== Large ribosomal subunit protein uL11m (mrpl-11) in Caenorhabditis elegans ==

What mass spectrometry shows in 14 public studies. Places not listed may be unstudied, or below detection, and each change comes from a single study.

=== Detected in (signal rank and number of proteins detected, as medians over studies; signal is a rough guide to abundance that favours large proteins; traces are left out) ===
L4 larva: rank 1700 of 6000 (1 study)
whole animal: rank 1600 of 5000 (3 studies, 1300 to 2600)
whole body: rank 1800 of 5100 (5 studies, 1300 to 3200)
gonad: rank 1500 of 2500 (1 study)
young adult: rank 2200 of 5200 (2 studies, 1400 to 2900)
whole organism: rank 2400 of 4500 (2 studies, 2200 to 2600)

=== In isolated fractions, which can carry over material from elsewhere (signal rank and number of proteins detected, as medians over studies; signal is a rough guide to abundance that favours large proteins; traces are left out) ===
L4 larva, mitochondria: rank 1600 of 5900 (1 study)

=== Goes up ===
ncl-1 RNAi vs control RNAi at adult day 2 — whole adult Caenorhabditis elegans worms fed E. coli HT115 — 1.5x (n=5)

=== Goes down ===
day 5 vs day 1 of adulthood, wild type — whole adult C. elegans worms — 2.5x (n=4)